## Thylakoid lumenal protein TL20.3 chloroplastic (LOC123137789), Triticum aestivum

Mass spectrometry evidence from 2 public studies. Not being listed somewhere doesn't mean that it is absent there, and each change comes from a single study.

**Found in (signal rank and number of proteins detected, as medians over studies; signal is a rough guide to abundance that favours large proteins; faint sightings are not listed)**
leaf  rank 2800 of 4100 (1 study)

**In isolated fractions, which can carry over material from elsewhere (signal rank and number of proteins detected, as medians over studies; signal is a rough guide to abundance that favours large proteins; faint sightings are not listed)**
leaf, chloroplasts  rank 92 of 550 (1 study)

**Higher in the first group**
leaves of hydroponically grown wheat seedlings (cultivar Leningradskaya 6) | drought (20% PEG-6000, 8 days) vs control | 2.9-fold (n=3)